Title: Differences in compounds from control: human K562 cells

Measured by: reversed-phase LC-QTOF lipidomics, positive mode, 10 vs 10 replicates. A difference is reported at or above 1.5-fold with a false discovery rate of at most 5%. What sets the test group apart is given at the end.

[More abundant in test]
• TG 58:4 | 5.1-fold, 10/10 agree
• TG 53:2 | 4.5-fold, 10/10 agree
• TG 56:3 | 4.3-fold, 10/10 agree
• TG 64:4 | 4.1-fold, 10/10 agree
• TG 58:3 | 3.8-fold, 10/10 agree
• TG 60:4 | 3.8-fold, 10/10 agree
• TG 55:3 | 3.7-fold, 10/10 agree
• TG 58:6 | 3.7-fold, 10/10 agree
• TG 58:8 | 3.5-fold, 10/10 agree
• TG 56:4 | 3.1-fold, 10/10 agree
• TG 59:3 | 3.1-fold, 10/10 agree
• TG 62:4 | 2.9-fold, 10/10 agree
• PC P-36:4 or PC O-36:5 | 2.9-fold, 10/10 agree
• TG 55:2 | 2.9-fold, 10/10 agree
• TG 54:3 | 2.9-fold, 10/10 agree
• TG 56:2 | 2.8-fold, 10/10 agree
• TG 54:2 | 2.6-fold, 10/10 agree
• TG 56:6 | 2.6-fold, 10/10 agree
• TG 58:5 | 2.6-fold, 10/10 agree
• TG 56:5 | 2.5-fold, 10/10 agree
• TG 53:3 | 2.3-fold, 10/10 agree
• TG 53:1 | 2.2-fold, 10/10 agree
• TG 60:3 | 2.2-fold, 10/10 agree
• PC 42:10 | 2.1-fold, 10/10 agree
• TG 56:7 | 2.1-fold, 10/10 agree
• TG 62:3 | 2-fold, 10/10 agree
• TG 57:2 | 2-fold, 10/10 agree
• TG 64:3 | 2-fold, 10/10 agree
• PC P-34:2 or PC O-34:3 | 2-fold, 10/10 agree
• LPE 20:4 | 1.9-fold, 10/10 agree
• Cer 38:1;O2 | 1.9-fold, 10/10 agree
• PC O-32:1 | 1.9-fold, 10/10 agree
• CAR 18:2 | 1.8-fold, 9/10 agree
• TG 52:2 | 1.8-fold, 10/10 agree
• PC 40:7 | 1.7-fold, 10/10 agree
• PC 40:8 | 1.7-fold, 10/10 agree
• TG 54:4 | 1.7-fold, 10/10 agree
• TG 52:3 | 1.7-fold, 10/10 agree
• TG 58:9 | 1.7-fold, 10/10 agree
• PC 37:5 | 1.6-fold, 10/10 agree
• TG 54:5 | 1.6-fold, 10/10 agree
• PC 42:6 | 1.5-fold, 10/10 agree
• GlcCer 42:2;O2 | 1.5-fold, 10/10 agree
• TG 54:1 | 1.5-fold, 10/10 agree
• TG 58:2 | 1.5-fold, 9/10 agree
• TG 51:2 | 1.5-fold, 10/10 agree
• SM 40:2;O2 | 1.5-fold, 9/10 agree

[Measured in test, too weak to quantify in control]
• SM 38:2;O2 | 9/10 replicates

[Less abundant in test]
• DG 32:1 | 4.9-fold, 9/9 agree
• PC 44:2 | 4.2-fold, 10/10 agree
• PC 42:0 | 3.9-fold, 10/10 agree
• DG 34:0 | 3.7-fold, 10/10 agree
• LPC O-16:0 | 3.7-fold, 10/10 agree
• PC 28:0 | 3.5-fold, 10/10 agree
• PC 30:1 | 3.5-fold, 10/10 agree
• PC 40:0 | 3.5-fold, 10/10 agree
• LPC 14:0 | 3.5-fold, 10/10 agree
• PC P-36:2 or PC O-36:3 | 3.1-fold, 4/4 agree
• LPC 20:0 | 2.9-fold, 10/10 agree
• CE 20:5 | 2.9-fold, 10/10 agree
• PC 32:2 | 2.7-fold, 10/10 agree
• PC 42:2 | 2.7-fold, 10/10 agree
• CE 20:4 | 2.7-fold, 10/10 agree
• PC 36:0 | 2.6-fold, 10/10 agree
• CE 18:2 | 2.6-fold, 10/10 agree
• PC 32:0 | 2.6-fold, 10/10 agree
• DG 34:2 | 2.5-fold, 10/10 agree
• CE 16:1 | 2.4-fold, 9/10 agree
• LPC 16:1 | 2.3-fold, 10/10 agree
• PC 34:0 | 2.3-fold, 10/10 agree
• PC 32:1 | 2.3-fold, 10/10 agree
• PC O-32:0 | 2.3-fold, 10/10 agree
• LPE 18:0 | 2.2-fold, 10/10 agree
• CE 20:3 | 2.1-fold, 10/10 agree
• LPC 18:0 | 2.1-fold, 10/10 agree
• PC 30:0 | 2.1-fold, 10/10 agree
• LPC 16:0 | 2.1-fold, 10/10 agree
• DG 34:1 | 2.1-fold, 10/10 agree
• TG 46:0 | 2.1-fold, 10/10 agree
• PC 31:1 | 2-fold, 10/10 agree
• TG 48:0 | 2-fold, 10/10 agree
• LPC P-18:0 or LPC O-18:1 | 1.9-fold, 10/10 agree
• CE 22:6 | 1.9-fold, 10/10 agree
• CE 18:3 | 1.8-fold, 10/10 agree
• PC O-34:0 | 1.8-fold, 10/10 agree
• CAR 16:0 | 1.8-fold, 10/10 agree
• CE 18:1 | 1.7-fold, 10/10 agree
• TG 44:0 | 1.7-fold, 10/10 agree
• PC 38:1 | 1.7-fold, 10/10 agree
• DG 36:1 | 1.7-fold, 10/10 agree
• PC O-30:0 | 1.6-fold, 10/10 agree
• PE 34:2 | 1.6-fold, 10/10 agree
• PC 31:0 | 1.6-fold, 10/10 agree

The comparison: 1000 nM methotrexate (24 h) vs vehicle. Methotrexate inhibits dihydrofolate reductase, starving cells of the folate cofactors needed for nucleotide synthesis and slowing their growth. K562 chronic myeloid leukemia cells were exposed to 1000 nM methotrexate or saline vehicle for 24 hours. Their lipids were then profiled by reversed-phase LC-MS in positive ion mode.

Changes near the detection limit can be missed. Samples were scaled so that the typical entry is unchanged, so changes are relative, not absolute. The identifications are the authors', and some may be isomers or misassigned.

Triglycerides make up most of the lipids that rise with treatment, across many chain lengths. Among the lipids that fall are saturated and short-chain phosphatidylcholines, lysophosphatidylcholines, cholesteryl esters and some diacylglycerols. Storage of neutral lipid often increases when proliferation slows, which may explain part of the pattern.